## Mir100hgl (Glyceraldehyde-3-phosphate dehydrogenase) in Rattus norvegicus

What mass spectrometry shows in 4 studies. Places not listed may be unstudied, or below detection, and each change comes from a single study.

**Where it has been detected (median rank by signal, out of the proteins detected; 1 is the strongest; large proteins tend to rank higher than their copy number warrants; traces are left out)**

• primitive heart tube | #860 of 7100 (1 study)
• heart primordium | #1100 of 7200 (1 study)
• skin | #410 of 780 (1 study)
• thymus | #2400 of 3800 (1 study)

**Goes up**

• right cerebral cortex of adult rats; MCAO with 14 days reperfusion vs sham: 2.2x (n=4)